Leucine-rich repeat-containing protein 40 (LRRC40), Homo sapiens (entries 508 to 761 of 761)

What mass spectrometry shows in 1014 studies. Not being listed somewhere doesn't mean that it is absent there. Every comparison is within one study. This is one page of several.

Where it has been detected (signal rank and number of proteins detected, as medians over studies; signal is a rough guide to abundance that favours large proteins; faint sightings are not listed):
cardiac organoids [#2500 of 5200 (2 studies, 2400 to 2600)]
Caki-1 cells [#1800 of 2800 (2 studies, 1400 to 2300)]
kidney [#2300 of 4200 (4 studies, 1600 to 2600)]
pelvis [#2600 of 5400 (1 study)]
frontal lobe [#1900 of 3000 (1 study)]
A549 cells (Homo sapiens with Influenza B virus) [#2500 of 5300 (1 study)]
thyroid gland [#2200 of 4000 (1 study)]
liver sinusoidal endothelial cells [#2900 of 6800 (1 study)]
left atrium [#2500 of 5300 (1 study)]
coronary artery smooth muscle cells [#2200 of 3800 (1 study)]
synovial membrane [#2900 of 7000 (1 study)]
CD3+ T cells [#1900 of 3100 (1 study)]
SW480 and SW620 cells [#2100 of 3700 (1 study)]
HCCLM3 cells [#2700 of 5800 (1 study)]
liver [#2500 of 4900 (15 studies, middle half 2100 to 2800)]
myotubes [#2500 of 4800 (1 study)]
lung tumor [#2700 of 5700 (4 studies, 1900 to 3200)]
regulatory T cells [#2000 of 3100 (1 study)]
gastric cancer cell lines [#3100 of 7500 (1 study)]
ERα-CALUX cells [#2400 of 4700 (1 study)]
HFF-1 cells (Homo sapiens with Human betaherpesvirus 5) [#2500 of 5100 (1 study)]
kidney organoids [#2200 of 3800 (2 studies, 2200 to 2300)]
Capan-2 cells [#2100 of 3600 (2 studies, 1500 to 2800)]
bronchial epithelial cells (Homo sapiens with Severe acute respiratory syndrome coronavirus 2) [#2600 of 5400 (1 study)]
carotid atherosclerotic plaque [#2400 of 4400 (1 study)]
Hs 766T cells [#1900 of 2700 (1 study)]
92-1 cells [#2000 of 2900 (1 study)]
skull [#2600 of 5100 (1 study)]
temporal lobe [#2200 of 3800 (1 study)]
KMS-34 cells [#2500 of 4700 (1 study)]
conventional CD4+ T cells [#2000 of 3000 (1 study)]
monocyte-derived macrophages [#2800 of 5800 (5 studies, 2500 to 3600)]
brainstem [#2300 of 4000 (1 study)]
patient-derived tumoroids [#3000 of 6600 (1 study)]
bronchial epithelial cells (Homo sapiens with Severe acute respiratory syndrome-related coronavirus) [#2700 of 5400 (1 study)]
breast [#3000 of 6600 (2 studies, 2300 to 3800)]
left ventricle [#2600 of 5000 (5 studies, 1700 to 3700)]
ovary [#2200 of 3600 (2 studies, 1600 to 2900)]
induced hepatocytes [#2900 of 5900 (1 study)]
iPSC-derived retinal pigment epithelium [#3300 of 7600 (1 study)]
SKOV3-IP1 cells [#3000 of 6300 (1 study)]
stem cell-derived cardiomyocyte aggregates [#2400 of 4000 (1 study)]
451Lu cells [#2400 of 4000 (1 study)]
bronchial epithelial cells [#2800 of 5500 (1 study)]
exocrine pancreas [#2900 of 5800 (2 studies, 2400 to 3300)]
lung microvascular endothelial cells [#2600 of 4600 (1 study)]
pancreatic tumor epithelium [#2100 of 3200 (1 study)]
HFFF-TERT fibroblasts (Homo sapiens with human cytomegalovirus) [#2900 of 5800 (1 study)]
motor cortex [#2100 of 3000 (1 study)]
HepAD38 cells [#2500 of 4400 (1 study)]
pancreatic islets [#2900 of 5800 (2 studies, 2000 to 3800)]
articular chondrocytes [#3200 of 7200 (1 study)]
NCI-H2030 cells [#3000 of 6200 (1 study)]
ECRF24 cells [#2200 of 3300 (1 study)]
LGG275 astrocytoma cells [#2800 of 5300 (1 study)]
skeletal muscle myotubes [#2200 of 3300 (1 study)]
adipose-derived stem cells [#2100 of 3100 (1 study)]
UPMM3 cells [#2200 of 3200 (1 study)]
neutrophils [#2700 of 5000 (1 study)]
RPMI-8226 cells [#3000 of 6200 (2 studies, 2900 to 3100)]
THP-1 cells (Homo sapiens with Semliki Forest virus) [#2700 of 4900 (1 study)]
monocyte-derived mature dendritic cells [#2400 of 3800 (1 study)]
HGEK-16 gingival keratinocytes (Homo sapiens with Aggregatibacter actinomycetemcomitans) [#2200 of 3300 (1 study)]
pancreatic cancer cell lines [#2300 of 3500 (1 study)]
SK-HEP-1 cells [#2400 of 3600 (1 study)]
PeTa cells [#2400 of 3700 (1 study)]
143B cells [#2600 of 4500 (1 study)]
MCF7 and T47D cells [#3400 of 7400 (1 study)]
cardiac fibroblasts [#2500 of 3900 (1 study)]
NCI-H1650 cells [#2300 of 3300 (1 study)]
blood neutrophils [#2500 of 4000 (6 studies, 1800 to 2900)]
HGEK-16 gingival keratinocytes (Homo sapiens with Aggregatibacter aphrophilus) [#2300 of 3300 (1 study)]
adrenal gland [#3300 of 6900 (2 studies, 2300 to 4300)]
pelvis bone marrow [#2900 of 5500 (1 study)]
A431/CCKBR cells [#2400 of 3500 (1 study)]
KM12 cells [#3300 of 6700 (1 study)]
retinal pigment epithelium [#3400 of 7100 (1 study)]
parietal cortex [#2500 of 3700 (1 study)]
HEL cells [#3000 of 5500 (1 study)]
jejunal mucosa [#3300 of 6400 (1 study)]
OE33 cells [#3000 of 5500 (1 study)]
acute myeloid leukemia cells [#2700 of 4300 (1 study)]
cerebellum [#2500 of 3800 (3 studies, 1900 to 2500)]
AMO-1 cells [#3000 of 5300 (1 study)]
colon mucosa [#2900 of 4900 (1 study)]
naive pluripotent stem cells [#2700 of 4300 (1 study)]
mammary xenograft tumor (Homo sapiens with Mus musculus) [#3800 of 8100 (1 study)]
intermediate monocytes [#2700 of 4100 (1 study)]
astrocytes (Homo sapiens with Severe acute respiratory syndrome coronavirus 2) [#3200 of 5600 (1 study)]
DKFZ-BT40 cells [#3200 of 5600 (1 study)]
hepatocytes [#2900 of 4500 (3 studies, 1800 to 3400)]
jejunal enterocytes [#3400 of 6200 (1 study)]
urinary bladder [#2900 of 4600 (1 study)]
liver spheroids [#3400 of 5900 (1 study)]
A375R cells [#3300 of 5600 (1 study)]
EBC-1 cells [#3700 of 7100 (1 study)]
astrocytes (Homo sapiens with Human immunodeficiency virus 1 with Severe acute respiratory syndrome coronavirus 2) [#3300 of 5600 (1 study)]
BeWo b30 cells [#2800 of 4000 (1 study)]
HPAF-II cells [#3100 of 4900 (1 study)]
jejunal enteroids [#3700 of 6700 (1 study)]
intestinal organoid monolayers (Homo sapiens with microbial community) [#3600 of 6300 (1 study)]
pancreatic neuroendocrine neoplasm [#3700 of 7000 (1 study)]
tonsil [#3200 of 5000 (1 study)]
Panc 10.05 cells [#3300 of 5500 (1 study)]
colon cancer cells [#3500 of 6100 (1 study)]
RH36 cells [#3000 of 4300 (1 study)]
A549-ACE2 cells (Homo sapiens with Severe acute respiratory syndrome-related coronavirus) [#3400 of 5700 (1 study)]
ovarian carcinoma [#3000 of 4400 (1 study)]
choroid plexus organoids [#3700 of 6300 (1 study)]
liver metastasis [#4000 of 7000 (1 study)]
cultured breast cell line [#4000 of 6900 (1 study)]
PEO1 cells [#3900 of 6300 (1 study)]
intestinal epithelial cell monolayers [#3700 of 5500 (1 study)]
soleus muscle [#3800 of 5800 (1 study)]
valve interstitial cells [#4400 of 7600 (1 study)]
enteroids [#4100 of 6300 (1 study)]
fibroblasts (Homo sapiens with Human betaherpesvirus 5) [#4500 of 6900 (1 study)]
hepatic stellate cells [#4500 of 6400 (1 study)]
N/TERT-1 keratinocytes [#4800 of 6900 (1 study)]

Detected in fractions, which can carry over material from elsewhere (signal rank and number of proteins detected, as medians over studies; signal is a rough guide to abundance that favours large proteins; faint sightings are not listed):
fetal cortex cerebroids, insoluble extracellular matrix fraction [#390 of 2500 (1 study)]
iPSC-derived cortical neurons, insoluble fraction [#450 of 3200 (1 study)]
T128 cells, cell surface [#430 of 2800 (1 study)]
fetal cortex cerebroids, soluble ECM fraction [#440 of 2800 (1 study)]
angular gyrus, sarkosyl-insoluble fraction [#730 of 7500 (1 study)]
HEK293 cells, soluble fraction [#620 of 4300 (1 study)]
HEK293 cells, polysome fractions 9-10 [#510 of 2900 (1 study)]
HEK293F cells, cytoplasm [#800 of 5700 (1 study)]
K562 cells, NP-40-soluble fraction [#810 of 5400 (1 study)]
T47D cells, mitochondria [#590 of 2100 (1 study)]
HEK293 cells, cytosol [#830 of 3500 (1 study)]
Huh7 cells, cytoplasm [#1100 of 5700 (1 study)]
naive pluripotent stem cells, chromatin [#1100 of 5600 (1 study)]
fetal cortex cerebroids, cellular CHAPS-soluble fraction [#790 of 2700 (1 study)]
cerebral cortex, synaptoneurosomes [#1100 of 5400 (1 study)]
fibroblasts, cytosol [#1300 of 6100 (1 study)]
rhabdomyosarcoma cells, membranes [#1100 of 4500 (1 study)]
fibroblasts, cytosol (Homo sapiens with Murine respirovirus) [#1300 of 5900 (1 study)]
fibroblasts, organelles (Homo sapiens with Murine respirovirus) [#1500 of 6700 (1 study)]
spinal cord, synaptoneurosomes [#1400 of 5500 (1 study)]
fibroblasts, organelles [#1500 of 6700 (1 study)]
IMR-90 cells, soluble fraction [#1600 of 7100 (1 study)]
IMR-90 cells, insoluble fraction [#1700 of 7300 (1 study)]
HBEC34-KT cells, culture medium [#1400 of 5000 (1 study)]
engineered vascular tissue, soluble extract [#2300 of 8100 (1 study)]
engineered vascular tissue, ECM-enriched extract (guanidine) [#2300 of 7800 (1 study)]

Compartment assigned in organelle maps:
cytosol [NCI-H2009 cells, HEK293 cells, SGBS adipocytes, SGBS preadipocytes, iNeurons, A549 cells]
cytosol, including cytoskeleton [MCF7 cells, U251 cells]

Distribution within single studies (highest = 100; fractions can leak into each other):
HCC1187 cells 100, SK-BR-3 cells 82, BT-549 cells 82, HCC1954 cells 69, down to HCC1937 cells 49
KG-1 cells 100, RS4;11 cells 91, U-937 cells 91, KG-1a cells 84, down to NB4 cells 27
COR-L24 cells 100, KYSE-270 cells 76, SU.86.86 cells 41, TT cells 31
embryonic stem cells 100, 2102Ep cells 57, foreskin fibroblasts 23
HEK293T cells 100, SK-N-AS cells 63, CAL-33 cells 38, Jurkat cells 27
HEK293T cells 100, RPE1 cells 52, U2OS cells 50, HCT116 cells 33
PLC/PRF/5 cells 100, HLE cells 85, SNU-387 cells 82, HLF cells 69, down to HepG2 cells 34
SK-MEL-147 cells 100, K562 cells 54, LPS141 cells 53, BLM cells 48, down to MCF7 cells 23
PANC-1 cells 100, MIA PaCa-2 cells 74, SW1990 cells 55, HPAC cells 43, down to Panc 10.05 cells 17
PLC/PRF/5 cells 100, HLE cells 86, SNU-387 cells 82, HLF cells 69, down to HepG2 cells 34
CaOV3 cells 100, KURAMOCHI cells 94, JHOC-5 cells 92, IGROV1 cells 85, down to SK-OV-3 cells 47
BT-549 cells 100, MDA-MB-231 cells 55, MCF10A cells 49
fractions of MDA-MB-231 cells: small extracellular vesicles 100, motile vesicles 68, blebbisomes 65, large extracellular vesicles 32

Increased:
human 22Rv1 prostate cancer cells vs human RWPE-1 benign prostate epithelial cells; 22Rv1 prostate cancer cells vs benign RWPE-1 cells, both in MEM: 1.7× (n=3)
human A549 lung carcinoma cells; PRDX6 knockdown vs control siRNA: 2× (n=3)
human A549 lung carcinoma cells; PRDX6 knockdown vs control siRNA, both with 4 Gy ionizing radiation: 1.6× (n=3)
primary B cells isolated from human peripheral blood and cultured; EBV infection (4 days) vs uninfected: 1.4× (n=3)
primary B cells isolated from human peripheral blood and cultured; EBV infection (7 days) vs uninfected: 1.4× (n=3)
concentrated conditioned medium of human bone marrow-derived multipotent stromal cells cultured in serum-free medium; CHIR99021 plus IFN-gamma vs untreated: 1.8× (n=4)
primary human brain microvascular endothelial cells; paraquat (100 µM, 24 h) vs untreated: 1.5× (n=3)
surgically resected breast tissue from patients with triple-negative breast cancer; triple-negative breast tumor vs matched adjacent non-tumor tissue: 1.6× (n=9)
human BT-549 breast cancer cells vs human MCF-10A breast epithelial cells; BT-549 triple-negative breast cancer cells vs non-tumorigenic MCF-10A cells: 2.1× (n=9)
human Calu-3 cells; SARS-CoV-2 infection (24 h) vs mock: 1.5× (n=3)
10-week cortical organoids differentiated from human induced pluripotent stem cells vs human induced pluripotent stem cells (UCLiOO017-A-1 line); cortical organoids (IDMA medium) vs undifferentiated iPSCs: 1.8× (n=3)
10-week cortical organoids differentiated from human induced pluripotent stem cells vs human induced pluripotent stem cells (UCLiOO017-A-1 line); cortical organoids (BrainPhys medium) vs undifferentiated iPSCs: 1.6× (n=3)
normal human dermal fibroblasts cultured in vitro; conversion into adipocyte-like cells vs non-converted fibroblasts: 3.4× (n=6)
crude chromatin fraction of human HEK293 cells; heat shock vs control: 2.2× (n=3)
crude chromatin fraction of human HEK293 cells; heat shock followed by recovery vs control: 2.1× (n=3)
extracellular vesicles from human HEK-293T cells; TSPAN2 overexpression vs CD63 overexpression: 1.5× (n=3)
human hematopoietic stem cells cultured ex vivo; day 11 vs day 7 of culture: 2.4× (n=4)
hepatic progenitor cells (day 9 of differentiation) derived from human embryonic stem cells; HNF4A DNA-binding domain deletion vs wild type, at day 9: 1.5× (n=4)
human hiPSC-derived Ngn2-induced neurons vs human hiPSCs; Ngn2-induced neurons (18 days) vs hiPSCs: 2.3× (n=2)
H9 human embryonic stem cells differentiating into induced neurons by NGN2 induction; day 12 vs day 0 of neuronal differentiation: 1.3× (n=2)
human iPSC-derived NGN2-induced glial-free excitatory neurons (igNeurons) differentiated from iPSCs; 9 days of differentiation vs undifferentiated iPSCs: 1.5× (n=3)
human iPSC-derived NGN2-induced glial-free excitatory neurons (igNeurons) differentiated from iPSCs; day 40 neurons vs undifferentiated iPSCs: 1.7× (n=3)
human iPSC-derived cells carrying doxycycline-inducible NGN2, cultured feeder-free; day 7 of neuronal induction vs undifferentiated iPSCs: 1.5× (n=3)
human iPSC-derived cells carrying doxycycline-inducible NGN2, cultured feeder-free; day 14 of neuronal induction vs undifferentiated iPSCs: 1.6× (n=3)
human induced pluripotent stem cells 201B7 vs human dermal fibroblasts HDF1388 in culture; iPSC 201B7 vs parental dermal fibroblasts: 1.8× (n=3)
human LUHMES cells differentiated towards neurons in culture; day 15 of differentiation vs day 0, wild type: 2× (n=3)
human PC3 prostate cancer cells vs human RWPE-1 benign prostate epithelial cells; PC3 prostate cancer cells vs benign RWPE-1 cells, both in MEM: 1.6× (n=3)
human RD embryonal rhabdomyosarcoma cells; STAU1 knockdown vs control: 2.9× (n=3)

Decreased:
chromatin fraction of human BLaER1 cells; 24 h after induction vs uninduced, both DMSO vehicle: 1.8× (n=3)
human bone marrow-derived mesenchymal stromal cells expanded in culture; adipogenic differentiation (14 days) vs undifferentiated: 3.9× (n=5)
cultured human cells; STM METTL3 inhibitor vs DMSO: 1.5× (n=4)
human neocortex-derived neuroepithelial stem cell cultures; 60 days of differentiation vs undifferentiated stem cells: 8.9× (n=3)
human neocortex-derived neuroepithelial stem cell cultures; 90 days of differentiation vs undifferentiated stem cells: 1.6× (n=3)
human neocortex-derived neuroepithelial stem cell cultures; 120 days of differentiation vs undifferentiated stem cells: 3.9× (n=2)
frontal cortex tissue homogenates from human donors; Alzheimer's disease (Braak 4-6) vs non-demented controls (Braak 0-3): 1.6× (n=30)
frontal cortex tissue homogenates from human donors; cerebral amyloid angiopathy vs non-demented controls (Braak 0-3): 1.9× (n=5)
human HCT116 cells; indisulam (24 h) vs DMSO: 1.8× (n=6)
human HEK293 cells; MRPS27 knockout vs wild type: 1.5× (n=4)
human HEK293T cells; miR-34a vs negative control siRNA: 1.4× (n=5)
human HEK293T cells; abasic-modified miR-34a vs negative control siRNA: 1.4× (n=5)
human induced pluripotent stem cells undergoing hepatogenic differentiation; day 12 of hepatogenic differentiation vs day 0 undifferentiated: 2.6× (n=4)
human induced pluripotent stem cells undergoing hepatogenic differentiation; day 12 of HC3X differentiation vs day 0 undifferentiated: 3.2× (n=4)
human Huh7 cells; 10 µM DUBTAC A1 (48 h) vs DMSO: 1.6× (n=3)
human imBMEP-A immortalized bone marrow erythroid progenitor cells; day 7 vs day 0 of differentiation: 9.2× (n=8)
proliferative early-passage human IMR90 lung fibroblasts; Inflachromene (5 days) vs untreated: 1.9× (n=3)
proliferative early-passage human IMR90 lung fibroblasts; DMAG-17 (3 days) vs untreated: 2.4× (n=3)
induced hepatocytes differentiated from human iPSCs in culture vs human induced pluripotent stem cells; induced hepatocytes vs iPSCs, both control: 1.8× (n=5)
human iPSC-derived cardiomyocytes; day 60 vs day 5 of maturation, wild type: 2.1× (n=3)
human Ff-I01 iPSCs differentiated into hepatocyte-like cells in 2D culture; day 4 of differentiation vs day 0 iPSCs: 1.4× (n=2)
human Ff-I01 iPSCs differentiated into hepatocyte-like cells in 2D culture; day 7 of differentiation vs day 0 iPSCs: 3.1× (n=3)
human Ff-I01 iPSCs differentiated into hepatocyte-like cells in 2D culture; day 9 of differentiation vs day 0 iPSCs: 2.8× (n=3)
human Ff-I01 iPSCs differentiated into hepatocyte-like cells in 2D culture; day 11 of differentiation vs day 0 iPSCs: 3.3× (n=3); this study has 3 more such comparisons
human K562 cells with SNORD91A gene inactivated; PMA vs untreated, in SNORD91A-inactivated cells: 1.6× (n=4)
immune cell-depleted cell pellets (tumor, hepatocyte and stromal cells) from liver tissue of patients with hepatocellular carcinoma; hepatocellular carcinoma tumor vs adjacent non-tumorous liver: 1.8× (n=29)
pancreatic cells differentiated in vitro from human embryonic stem cell line HUES8; day 59 duct-like organoids vs day 13 pancreatic progenitors: 1.6× (n=3)
human SH-SY5Y neuroblastoma cells; retinoic acid (7 days) vs vehicle: 3× (n=3)
human SH-SY5Y neuroblastoma cells; retinoic acid in 10% FBS for 6 days vs undifferentiated: 1.7× (n=3)
human SH-SY5Y neuroblastoma cells; retinoic acid then retinoic acid plus TPA in 10% FBS for 6 days vs undifferentiated: 1.7× (n=3)
human SH-SY5Y neuroblastoma cells; retinoic acid then retinoic acid plus TPA in 3% FBS for 6 days vs undifferentiated: 1.6× (n=3)
human SKOV3-IP1 ovarian cancer cells; 500 nM decitabine vs untreated: 1.5× (n=3)
PMA-differentiated human THP-1 macrophages vs human THP-1 cells; PMA-differentiated M0 macrophages vs undifferentiated THP-1 monocytes: 1.9× (n=3)
human U-2 OS osteosarcoma cells; CPSF6 knockdown vs non-silencing control, both at 37 °C: 1.6× (n=4)
human U-2 OS osteosarcoma cells; CPSF6 knockdown vs non-silencing control, both at 32 °C: 1.6× (n=4)

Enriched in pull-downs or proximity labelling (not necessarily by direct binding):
anti-FLAG pull-downs from human 293FT cells; FLAG-SPSB1 pull-down vs empty vector pull-down: quantified only in SPSB1 bait (n=4)
anti-HA immunoprecipitates from human HEK293 Flp-In T-REx FAM136A knockout cells grown on glucose; HA-CCDC127 pull-down vs mock, both in FAM136A knockout cells: quantified only in HA-CCDC127 (n=4)
anti-FLAG pull-downs from human HEK293T cells; FLAG-SCRIB pull-down vs control pull-down: 960× (n=9)
anti-HA pull-downs from human HEK293T cells transiently transfected with plasmid; HA-ACKR3 pull-down vs empty plasmid mock pull-down: 5.6× (n=3)
immunoprecipitates from RIPK2-knockout human HEK293T cells transfected with RIPK2 constructs; anti-FLAG pull-down of 3xFLAG-RIPK2 vs IgG control pull-down: quantified only in RIPK2-FLAG (n=4)
immunoprecipitates from RIPK2-knockout human HEK293T cells transfected with RIPK2 constructs; anti-FLAG pull-down of cytoplasmic (NES) 3xFLAG-RIPK2 vs IgG control pull-down: quantified only in NES RIPK2-FLAG (n=4)
anti-GFP pull-downs from human HEK293T cells transiently expressing split-Venus fragments; FAM134C homodimer pull-down vs Venus fragments alone: 3.3× (n=3)
BioID2 streptavidin pull-downs from human HEK293T cells; BioID2-LRRK2 pull-down vs BioID2 tag alone: 5.3× (n=9)
anti-Flag pull-downs from human HEK293T cells; Flag-p62 pull-down vs empty vector pull-down: quantified only in Flag-p62 (n=3)

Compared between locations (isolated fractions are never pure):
Homo sapiens; embryonal carcinoma cells vs foreskin fibroblasts: 2.5× higher (n=3)
Homo sapiens CD4+ T cells; nucleus vs cytosol, resting cells: 3.2× lower (n=3)
Homo sapiens CD4+ T cells; membrane/organelle fraction vs cytosol, resting cells: 2.8× lower (n=3)
cortical brain tissue of healthy adult humans; isolated cerebral vessels vs bulk cortical tissue: 2.8× lower (n=4)
Homo sapiens cultured cells; nucleus vs cytoplasm in mock-infected cells: 5.2× lower (n=4)
Homo sapiens; embryonic stem cells vs foreskin fibroblasts: 4.4× higher (n=3)
laser-microdissected epithelial cells from human fallopian tube lesions and high-grade serous carcinoma; FOXJ1-positive vs FOXJ1-negative epithelium: 1.9× lower (n=25)
Homo sapiens; fibroblasts vs iPSCs: 1.3× lower (n=3)
Homo sapiens; foreskin fibroblasts vs H9 embryonic stem cells: 1.4× lower (n=3)
Homo sapiens; foreskin fibroblasts vs HS980 embryonic stem cells: 1.5× lower (n=3)
Homo sapiens; HCT116 vs HCT15 cells, both with BSA vehicle: 1.9× lower (n=6)
Homo sapiens HEK293F cells; nuclear fraction vs cytoplasmic fraction: 2.9× lower (n=4)
Homo sapiens; HLE cells vs PH5CH hepatocytes: 1.9× higher (n=3)
Homo sapiens; KURAMOCHI vs OVSAHO cells: 1.7× higher (n=6)
Homo sapiens; KURAMOCHI vs NIHOVCAR3 cells: 1.8× higher (n=6)
Homo sapiens; PC3 vs 22RV1 cells, both vehicle controls in full medium: 1.8× higher (n=2)
Homo sapiens; RKO cells vs iPSCs: 1.4× lower (n=3)

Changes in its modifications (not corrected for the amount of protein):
K132 acetylation (Q9H9A6): human HAP1 cells; HDAC3 knockout with catalytically inactive HDAC3 vs wild type: 1.9× lower (n=3)
K17 acetylation (Q9H9A6): human HAP1 cells; HDAC2 knockout with catalytically inactive HDAC2 vs wild type: 1.7× lower (n=3)
K17 acetylation (Q9H9A6): human HAP1 cells; HDAC3 knockout with catalytically inactive HDAC3 vs wild type: 2.4× lower (n=3)
K33 acetylation (Q9H9A6): human HAP1 cells; HDAC3 knockout with catalytically inactive HDAC3 vs wild type: 1.5× lower (n=3)
K363 acetylation (Q9H9A6): human HAP1 cells; HDAC3 knockout with catalytically inactive HDAC3 vs wild type: 1.7× lower (n=3)